== Uncharacterized protein (A0A287B5C1) in Sus scrofa ==

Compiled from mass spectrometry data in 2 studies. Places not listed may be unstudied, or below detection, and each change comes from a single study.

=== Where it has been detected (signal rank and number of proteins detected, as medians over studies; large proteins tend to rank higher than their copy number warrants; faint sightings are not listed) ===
• cecum  #39 of 3500 (1 study)
• breast  #50 of 2200 (1 study)
• proximal colon  #100 of 3500 (1 study)
• ileum  #100 of 3300 (1 study)
• duodenum  #140 of 3500 (1 study)
• stomach pylorus  #140 of 3000 (1 study)
• distal colon  #180 of 3200 (1 study)
• stomach fundus  #160 of 2400 (1 study)
• jejunum  #500 of 3500 (1 study)

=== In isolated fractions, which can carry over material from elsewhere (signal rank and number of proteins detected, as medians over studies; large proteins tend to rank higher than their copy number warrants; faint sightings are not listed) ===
• breast, decellularized extracellular matrix  #32 of 1300 (1 study)